Title: STRN4 Striatin 4, Sus scrofa

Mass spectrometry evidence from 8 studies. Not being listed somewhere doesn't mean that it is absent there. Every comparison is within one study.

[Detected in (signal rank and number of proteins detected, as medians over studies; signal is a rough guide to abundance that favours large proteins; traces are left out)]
- longissimus dorsi muscle; rank 1400 of 5100 (1 study)
- lung; rank 2200 of 4600 (1 study)
- pancreatic ductal organoids; rank 3000 of 8300 (1 study)
- right atrium; rank 2400 of 5200 (1 study)
- right ventricle; rank 2400 of 5000 (1 study)
- lung; rank 2700 of 6100 (1 study)
- left atrium; rank 2600 of 5200 (1 study)
- left ventricle; rank 2500 of 5000 (1 study)
- granulosa cells; rank 2400 of 4300 (1 study)
- pancreas; rank 3400 of 6500 (2 studies, 2900 to 3900)

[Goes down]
- longissimus dorsi muscle of large-body Lijiang pigs | 6 months vs 0 months old, large-body Lijiang pigs | 2.3x (n=3)
- longissimus dorsi muscle of small-body Lijiang pigs | 6 months vs 0 months old, small-body Lijiang pigs | 2.3x (n=3)